== LOC112531384 AAA_lid_3 domain-containing protein in Gallus gallus [A0A3Q3AMS8] ==

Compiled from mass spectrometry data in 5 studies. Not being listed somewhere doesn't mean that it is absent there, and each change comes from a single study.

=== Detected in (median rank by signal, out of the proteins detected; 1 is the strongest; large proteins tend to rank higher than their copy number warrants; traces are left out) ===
- midbrain  rank 1200 of 5800 (1 study)
- breast muscle  rank 600 of 1300 (1 study)
- chondrogenic micromass culture  rank 1500 of 5900 (1 study)
- bursa of Fabricius (Gallus gallus with Reticuloendotheliosis virus)  rank 2000 of 5600 (1 study)

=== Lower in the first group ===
- chondrogenic micromass cultures from chicken embryonic limb bud chondroprogenitor cells; day 15 vs day 1 of chondrogenic culture: 2× (n=3)
- chondrogenic micromass cultures from chicken embryonic limb bud chondroprogenitor cells; day 6 vs day 1 of chondrogenic culture: 2.3× (n=3)

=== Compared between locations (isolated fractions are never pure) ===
- Gallus gallus embryo cells; migrasomes (collagen) vs cell body: 1.9× lower (n=3)
- Gallus gallus embryo cells; migrasomes (trypsin) vs cell body: 2.1× lower (n=2)